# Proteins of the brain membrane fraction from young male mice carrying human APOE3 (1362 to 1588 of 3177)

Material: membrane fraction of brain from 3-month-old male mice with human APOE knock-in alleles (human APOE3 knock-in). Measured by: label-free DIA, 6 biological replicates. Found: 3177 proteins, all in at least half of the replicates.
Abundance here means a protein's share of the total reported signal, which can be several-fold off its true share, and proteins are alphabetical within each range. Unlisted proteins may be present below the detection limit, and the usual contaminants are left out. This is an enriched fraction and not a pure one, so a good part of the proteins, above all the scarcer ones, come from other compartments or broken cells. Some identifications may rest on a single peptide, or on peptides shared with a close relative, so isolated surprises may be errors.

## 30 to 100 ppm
• Abcb9, ABC-type oligopeptide transporter ABCB9 [usual location: lysosome]
• Abcd3, ATP-binding cassette sub-family D member 3 [usual location: peroxisome]
• Abr, Active breakpoint cluster region-related protein [usual location: cell projection and dendritic spine]
• Afdn, Afadin [usual location: cell junction and adherens junction]
• Agpat3, 1-acyl-sn-glycerol-3-phosphate acyltransferase gamma [usual location: endoplasmic reticulum and nucleus]
• Ahcy, Adenosylhomocysteinase [usual location: cytoplasm and melanosome]
• Ak3, GTP:AMP phosphotransferase AK3, mitochondrial [usual location: mitochondrion]
• Ak5, Adenylate kinase isoenzyme 5 [usual location: cytoplasm]
• Akap7, A-kinase anchor protein 7 isoform gamma [usual location: nucleus and cytoplasm]
• Akr1a1, Aldo-keto reductase family 1 member A1 [usual location: cytoplasm and cytosol]
• Aldh3b1, Aldehyde dehydrogenase family 3 member B1 [usual location: cell membrane]
• Anxa2, Annexin A2 [usual location: secreted and extracellular space]
• Ap3d1, AP-3 complex subunit delta-1 [usual location: cytoplasm and Golgi]
• Ap3m2, AP-3 complex subunit mu-2 [usual location: Golgi and cytoplasmic vesicle membrane]
• Arhgap44, Rho GTPase-activating protein 44 [usual location: cell projection and dendritic spine]
• Arhgef12, Rho guanine nucleotide exchange factor 12 [usual location: cytoplasm and membrane]
• Arhgef7, Rho guanine nucleotide exchange factor 7 [usual location: cell junction and focal adhesion]
• Armc1, Armadillo repeat-containing protein 1 [usual location: cytoplasm and mitochondrion]
• Atat1, Alpha-tubulin N-acetyltransferase 1 [usual location: cytoplasm and membrane]
• Atl2, Atlastin-2 [usual location: endoplasmic reticulum]
• Atp5mc2, ATP synthase F(0) complex subunit C2, mitochondrial [usual location: mitochondrion]
• Bcs1l, Mitochondrial chaperone BCS1 [usual location: mitochondrion]
• Cab39, Calcium-binding protein 39 [usual location: cytoplasm]
• Cacng3, Voltage-dependent calcium channel gamma-3 subunit [usual location: membrane]
• Cavin1, Caveolae-associated protein 1 [usual location: membrane and caveola]
• Cd82, CD82 antigen [usual location: cell membrane and cytoplasmic vesicle]
• Cd99l2, CD99 antigen-like protein 2 [usual location: cell membrane and cell junction]
• Cdc42ep4, Cdc42 effector protein 4 [usual location: endomembrane system and cytoplasm]
• Cit, Citron Rho-interacting kinase [usual location: cytoplasm]
• Clu, Clusterin [usual location: secreted and nucleus]
• Clvs1, Clavesin-1 [usual location: Golgi and early endosome membrane]
• Cndp2, Cytosolic non-specific dipeptidase [usual location: cytoplasm]
• Cnksr2, Connector enhancer of kinase suppressor of ras 2 [usual location: cytoplasm and membrane]
• Cntfr, Ciliary neurotrophic factor receptor subunit alpha [usual location: cell membrane]
• Copa, Coatomer subunit alpha [usual location: cytoplasm and Golgi]
• Crk, Adapter molecule crk [usual location: cytoplasm and cell membrane]
• Crocc, Rootletin [usual location: cytoplasm and cytoskeleton]
• Ctnnd1, Catenin delta-1 [usual location: cell junction and adherens junction]
• Cttnbp2, Cortactin-binding protein 2 [usual location: cytoplasm and cell cortex]
• Cyld, Ubiquitin carboxyl-terminal hydrolase CYLD [usual location: cytoplasm and perinuclear region]
• Cyria, CYFIP-related Rac1 interactor A [usual location: membrane]
• Dad1, Dolichyl-diphosphooligosaccharide--protein glycosyltransferase subunit DAD1 [usual location: endoplasmic reticulum]
• Dagla, Diacylglycerol lipase-alpha [usual location: cell membrane and cell projection]
• Dbnl, Drebrin-like protein [usual location: cytoplasm and cytoskeleton]
• Dbt, Lipoamide acyltransferase component of branched-chain alpha-keto acid dehydrogenase complex, mitochondrial [usual location: mitochondrion]
• Dgkg, Diacylglycerol kinase gamma [usual location: membrane and cytoplasm]
• Dgkz, Diacylglycerol kinase zeta [usual location: nucleus and cytoplasm]
• Dhodh, Dihydroorotate dehydrogenase (quinone), mitochondrial [usual location: mitochondrion]
• Dhrs1, Dehydrogenase/reductase SDR family member 1 [usual location: endoplasmic reticulum]
• Dstn, Destrin
• Dtna, Dystrobrevin alpha [usual location: cytoplasm and synapse]
• Eea1, Early endosome antigen 1 [usual location: cytoplasm and early endosome membrane]
• Ehd1, EH domain-containing protein 1 [usual location: recycling endosome membrane and early endosome membrane]
• Eif3f, Eukaryotic translation initiation factor 3 subunit F [usual location: cytoplasm]
• Emc1, ER membrane protein complex subunit 1 [usual location: endoplasmic reticulum]
• Entpd2, Ectonucleoside triphosphate diphosphohydrolase 2 [usual location: cell membrane]
• Exoc3, Exocyst complex component 3 [usual location: cytoplasm and perinuclear region]
• Fahd2a, Oxaloacetate tautomerase Fahd2a, mitochondrial [usual location: mitochondrion]
• Fbl, rRNA 2'-O-methyltransferase fibrillarin [usual location: nucleus and nucleolus]
• Fkbp3, Peptidyl-prolyl cis-trans isomerase FKBP3 [usual location: nucleus]
• Flii, Protein flightless-1 homolog [usual location: nucleus and cytoplasm]
• Flnb, Filamin-B [usual location: cytoplasm and cell cortex]
• Fmn2, Formin-2 [usual location: cytoplasm and cytoskeleton]
• Fmnl2, Formin-like protein 2
• Fundc1, FUN14 domain-containing protein 1 [usual location: mitochondrion]
• Fyn, Tyrosine-protein kinase Fyn [usual location: cytoplasm and nucleus]
• Gabbr1, Gamma-aminobutyric acid type B receptor subunit 1 [usual location: cell membrane and postsynaptic cell membrane]
• Gabrb1, Gamma-aminobutyric acid receptor subunit beta-1 [usual location: postsynaptic cell membrane and cell membrane]
• Gas7, Growth arrest-specific protein 7 [usual location: cytoplasm]
• Glod4, Glyoxalase domain-containing protein 4 [usual location: mitochondrion]
• Glrx5, Glutaredoxin-related protein 5, mitochondrial [usual location: mitochondrion]
• Gnat2, Guanine nucleotide-binding protein G(t) subunit alpha-2 [usual location: cell projection and cilium]
• Gng4, Guanine nucleotide-binding protein G(I)/G(S)/G(O) subunit gamma-4 [usual location: cell membrane]
• Gng7, Guanine nucleotide-binding protein G(I)/G(S)/G(O) subunit gamma-7 [usual location: cell membrane]
• GOLGA7B, Golgin subfamily A member 7B [usual location: cell membrane and Golgi]
• Grb2, Growth factor receptor-bound protein 2 [usual location: nucleus and cytoplasm]
• Grin2a, Glutamate receptor ionotropic, NMDA 2A [usual location: cell projection and dendritic spine]
• Grm1, Metabotropic glutamate receptor 1 [usual location: cell membrane and postsynaptic cell membrane]
• Grm2, Metabotropic glutamate receptor 2 [usual location: cell membrane and synapse]
• Hagh, Hydroxyacylglutathione hydrolase, mitochondrial [usual location: mitochondrion and cytoplasm]
• Hdac11, Histone deacetylase 11 [usual location: nucleus]
• Hdhd2, Haloacid dehalogenase-like hydrolase domain-containing protein 2
• Hint3, Adenosine 5'-monophosphoramidase HINT3 [usual location: cytoplasm and nucleus]
• Hmgcl, Hydroxymethylglutaryl-CoA lyase, mitochondrial [usual location: mitochondrion and peroxisome]
• Hprt1, Hypoxanthine-guanine phosphoribosyltransferase [usual location: cytoplasm]
• Htra2, Serine protease HTRA2, mitochondrial [usual location: mitochondrion]
• Hycc2, Hyccin 2 [usual location: cytoplasm and cytosol]
• Impact, Protein IMPACT [usual location: cytoplasm]
• Isoc2a, Isochorismatase domain-containing protein 2A [usual location: cytoplasm and nucleus]
• Itgb1, Integrin beta-1 [usual location: cell membrane and cell projection]
• Itgb8, Integrin beta-8 [usual location: cell membrane]
• Ivd, Isovaleryl-CoA dehydrogenase, mitochondrial [usual location: mitochondrion]
• Kcnc1, Voltage-gated potassium channel KCNC1 [usual location: cell membrane and cell projection]
• Kcnma1, Calcium-activated potassium channel subunit alpha-1 [usual location: cell membrane]
• Lamtor5, Ragulator complex protein LAMTOR5 [usual location: lysosome and cytoplasm]
• Lancl1, Glutathione S-transferase LANCL1 [usual location: cytoplasm and cell membrane]
• Letmd1, LETM1 domain-containing protein 1 [usual location: mitochondrion and nucleus]
• Lnpk, Endoplasmic reticulum junction formation protein lunapark [usual location: endoplasmic reticulum]
• Lpcat4, Lysophospholipid acyltransferase LPCAT4 [usual location: endoplasmic reticulum]
• Lrp1, Prolow-density lipoprotein receptor-related protein 1 [usual location: cell membrane and membrane]
• Lrrc4b, Leucine-rich repeat-containing protein 4B [usual location: membrane and presynaptic cell membrane]
• Maip1, m-AAA protease-interacting protein 1, mitochondrial [usual location: mitochondrion]
• Map1lc3b, Microtubule-associated protein 1 light chain 3 beta [usual location: cytoplasmic vesicle and autophagosome membrane]
• Map1s, Microtubule-associated protein 1S [usual location: nucleus and cytoplasm]
• Map6d1, MAP6 domain-containing protein 1 [usual location: Golgi and cytoplasm]
• Map7d2, MAP7 domain-containing protein 2 [usual location: cytoplasm and cytoskeleton]
• Mapk10, Mitogen-activated protein kinase 10 [usual location: cytoplasm and membrane]
• Mark1, Serine/threonine-protein kinase MARK1 [usual location: cell membrane and cytoplasm]
• Me1, NADP-dependent malic enzyme [usual location: cytoplasm]
• Me2, NAD-dependent malic enzyme, mitochondrial [usual location: mitochondrion]
• Me3, NADP-dependent malic enzyme, mitochondrial [usual location: mitochondrion]
• Mink1, Misshapen-like kinase 1 [usual location: cytoplasm and postsynaptic density]
• Mlc1, Membrane protein MLC1 [usual location: membrane and cell membrane]
• Mtor, Serine/threonine-protein kinase mTOR [usual location: lysosome and endoplasmic reticulum]
• Ncoa5, Nuclear receptor coactivator 5 [usual location: nucleus]
• Ngef, Ephexin-1 [usual location: cytoplasm and membrane]
• Nme2, Nucleoside diphosphate kinase B [usual location: cytoplasm and cell projection]
• Nova2, RNA-binding protein Nova-2 [usual location: nucleus]
• Nrxn2, Neurexin-2 [usual location: presynaptic cell membrane]
• Nsfl1c, NSFL1 cofactor p47 [usual location: nucleus and Golgi]
• Ntrk2, BDNF/NT-3 growth factors receptor [usual location: cell membrane and endosome membrane]
• Pa2g4, Proliferation-associated protein 2G4 [usual location: cytoplasm and nucleus]
• Pabpn1, Polyadenylate-binding protein 2 [usual location: cytoplasm and nucleus]
• Pakap, PALM2-AKAP2 fusion protein [usual location: apical cell membrane]
• Pcdhga4, Protocadherin gamma-A4 [usual location: cell membrane]
• Pdcd6ip, Programmed cell death 6-interacting protein [usual location: cytoplasm and cytosol]
• Pde10a, cAMP and cAMP-inhibited cGMP 3',5'-cyclic phosphodiesterase 10A [usual location: cytoplasm and cytosol]
• Pde1b, Dual specificity calcium/calmodulin-dependent 3',5'-cyclic nucleotide phosphodiesterase 1B [usual location: cytoplasm and cytosol]
• Pdia4, Protein disulfide-isomerase A4 [usual location: endoplasmic reticulum and melanosome]
• Pdk2, [Pyruvate dehydrogenase (acetyl-transferring)] kinase isozyme 2, mitochondrial [usual location: mitochondrion]
• Pgam5, Serine/threonine-protein phosphatase PGAM5, mitochondrial [usual location: mitochondrion]
• Pgrmc2, Membrane-associated progesterone receptor component 2 [usual location: membrane and nucleus]
• Pgs1, CDP-diacylglycerol--glycerol-3-phosphate 3-phosphatidyltransferase, mitochondrial [usual location: mitochondrion]
• Picalm, Phosphatidylinositol-binding clathrin assembly protein [usual location: cell membrane and membrane]
• Pin1, Peptidyl-prolyl cis-trans isomerase NIMA-interacting 1 [usual location: nucleus and cytoplasm]
• Pitpna, Phosphatidylinositol transfer protein alpha isoform [usual location: cytoplasm and nucleus]
• Pitpnm1, Membrane-associated phosphatidylinositol transfer protein 1 [usual location: cytoplasm and Golgi]
• Pitpnm2, Membrane-associated phosphatidylinositol transfer protein 2 [usual location: endomembrane system and cytoplasm]
• Ppa2, Inorganic pyrophosphatase 2, mitochondrial [usual location: mitochondrion]
• Ppme1, Protein phosphatase methylesterase 1
• Prickle2, Prickle-like protein 2 [usual location: nucleus]
• Prkcsh, Glucosidase 2 subunit beta [usual location: endoplasmic reticulum]
• Prnp, Major prion protein [usual location: cell membrane and Golgi]
• Prpf19, Pre-mRNA-processing factor 19 [usual location: nucleus and nucleoplasm]
• Prph, Peripherin [usual location: cytoplasm and cytoskeleton]
• Psma5, Proteasome subunit alpha type-5 [usual location: cytoplasm and nucleus]
• Psmb4, Proteasome subunit beta type-4 [usual location: cytoplasm and nucleus]
• Psmb6, Proteasome subunit beta type-6 [usual location: cytoplasm and nucleus]
• Psmc5, 26S proteasome regulatory subunit 8 [usual location: cytoplasm and nucleus]
• Ptges2, Prostaglandin E synthase 2 [usual location: Golgi and nucleus]
• Ptpa, Serine/threonine-protein phosphatase 2A activator [usual location: cytoplasm and nucleus]
• Ptprn2, Receptor-type tyrosine-protein phosphatase N2 [usual location: cytoplasmic vesicle and secretory vesicle membrane]
• Puf60, Poly(U)-binding-splicing factor PUF60 [usual location: nucleus]
• Pygm, Glycogen phosphorylase, muscle form
• Rab12, Ras-related protein Rab-12 [usual location: recycling endosome membrane and lysosome]
• Rab15, Ras-related protein Rab-15 [usual location: cell membrane]
• Rab23, Ras-related protein Rab-23 [usual location: cell membrane and cytoplasm]
• Rapgef2, Rap guanine nucleotide exchange factor 2 [usual location: cytoplasm and perinuclear region]
• Rasal1, RasGAP-activating-like protein 1
• Rbbp4, Histone-binding protein RBBP4 [usual location: nucleus and chromosome]
• Rbfox1, RNA binding protein fox-1 homolog 1 [usual location: nucleus and cytoplasm]
• Rcn2, Reticulocalbin-2 [usual location: endoplasmic reticulum]
• Rdh14, Retinol dehydrogenase 14
• Relch, RAB11-binding protein RELCH [usual location: recycling endosome and Golgi]
• Rftn2, Raftlin-2 [usual location: cell membrane]
• Rheb, GTP-binding protein Rheb [usual location: endomembrane system and lysosome]
• Rimbp2, RIMS-binding protein 2 [usual location: cell membrane and synapse]
• Rnaseh2a, Ribonuclease H2 subunit A [usual location: nucleus]
• Rock2, Rho-associated protein kinase 2 [usual location: cytoplasm and cell membrane]
• Rpl30, Large ribosomal subunit protein eL30 [usual location: cytoplasm]
• Rpl38, Large ribosomal subunit protein eL38 [usual location: cytoplasm]
• Rpl39, Large ribosomal subunit protein eL39 [usual location: cytoplasm]
• Rpl5, Large ribosomal subunit protein uL18 [usual location: cytoplasm and nucleus]
• Rps21, Small ribosomal subunit protein eS21 [usual location: cytoplasm and cytosol]
• Rps27, Small ribosomal subunit protein eS27 [usual location: cytoplasm and nucleus]
• RTRAF, RNA transcription, translation and transport factor protein [usual location: nucleus and cytoplasm]
• Ryr2, Ryanodine receptor 2 [usual location: sarcoplasmic reticulum membrane]
• Sbf1, Myotubularin-related protein 5 [usual location: cytoplasm and perinuclear region]
• Scamp4, Secretory carrier-associated membrane protein 4 [usual location: membrane]
• Scp2, Sterol carrier protein 2 [usual location: cytoplasm and peroxisome]
• Sdhc, Succinate dehydrogenase cytochrome b560 subunit, mitochondrial [usual location: mitochondrion]
• Sdr39u1, Epimerase family protein SDR39U1
• Sec61a2, Protein transport protein Sec61 subunit alpha isoform 2 [usual location: endoplasmic reticulum]
• Sh3glb1, Endophilin-B1 [usual location: cytoplasm and Golgi]
• Slc25a25, Mitochondrial adenyl nucleotide antiporter SLC25A25 [usual location: mitochondrion]
• Smc3, Structural maintenance of chromosomes protein 3 [usual location: nucleus and chromosome]
• Smpd3, Sphingomyelin phosphodiesterase 3 [usual location: Golgi and cell membrane]
• Snd1, Staphylococcal nuclease domain-containing protein 1 [usual location: cytoplasm and nucleus]
• Snrnp200, U5 small nuclear ribonucleoprotein 200 kDa helicase [usual location: nucleus]
• Snrpa, U1 small nuclear ribonucleoprotein A [usual location: nucleus]
• Snx12, Sorting nexin-12 [usual location: membrane]
• Sorbs1, Sorbin and SH3 domain-containing protein 1 [usual location: cell junction and adherens junction]
• Srr, Serine racemase
• Ssb, Lupus La protein homolog [usual location: nucleus]
• Ssr1, Translocon-associated protein subunit alpha [usual location: endoplasmic reticulum]
• Ssr4, Translocon-associated protein subunit delta [usual location: endoplasmic reticulum]
• Stim1, Stromal interaction molecule 1 [usual location: cell membrane and endoplasmic reticulum]
• Sugt1, Protein SGT1 homolog [usual location: cytoplasm and nucleus]
• Surf4, Surfeit locus protein 4 [usual location: endoplasmic reticulum and Golgi]
• Taok1, Serine/threonine-protein kinase TAO1 [usual location: cytoplasm]
• Tecpr1, Tectonin beta-propeller repeat-containing protein 1 [usual location: cytoplasmic vesicle and autophagosome membrane]
• Tf, Serotransferrin [usual location: secreted]
• Tfam, Transcription factor A, mitochondrial [usual location: mitochondrion and nucleus]
• Them6, Protein THEM6 [usual location: secreted]
• Thrap3, Thyroid hormone receptor-associated protein 3 [usual location: nucleus and nucleoplasm]
• Timm23, Mitochondrial import inner membrane translocase subunit Tim23 [usual location: mitochondrion]
• Timm29, Mitochondrial import inner membrane translocase subunit Tim29 [usual location: mitochondrion]
• Timm44, Mitochondrial import inner membrane translocase subunit TIM44 [usual location: mitochondrion]
• Tmem163, Transmembrane protein 163 [usual location: cytoplasmic vesicle and secretory vesicle]
• Tmx3, Protein disulfide-isomerase TMX3 [usual location: endoplasmic reticulum]
• Tns1, Tensin-1 [usual location: cell surface and cell junction]
• Tomm6, Mitochondrial import receptor subunit TOM6 homolog [usual location: mitochondrion]
• Tpbg, Trophoblast glycoprotein [usual location: cell membrane]
• Tpd52l2, Tumor protein D54
• Tpm4, Tropomyosin alpha-4 chain [usual location: cytoplasm and cytoskeleton]
• Trappc3, Trafficking protein particle complex subunit 3 [usual location: Golgi and endoplasmic reticulum]
• Trim2, Tripartite motif-containing protein 2 [usual location: cytoplasm]
• Ttyh3, Protein tweety homolog 3 [usual location: cell membrane]
• Txnl1, Thioredoxin-like protein 1 [usual location: cytoplasm and nucleus]
• Txnrd2, Thioredoxin reductase 2, mitochondrial [usual location: mitochondrion]
• Ube2d3, Ubiquitin-conjugating enzyme E2 D3 [usual location: cell membrane and endosome membrane]
• Ube2l3, Ubiquitin-conjugating enzyme E2 L3 [usual location: nucleus and cytoplasm]
• Ube2m, NEDD8-conjugating enzyme Ubc12
• Vat1l, Synaptic vesicle membrane protein VAT-1 homolog-like
• Vcl, Vinculin [usual location: cell membrane and cell junction]
• Vps18, Vacuolar protein sorting-associated protein 18 homolog [usual location: late endosome membrane and lysosome]
• Vps29, Vacuolar protein sorting-associated protein 29 [usual location: cytoplasm and membrane]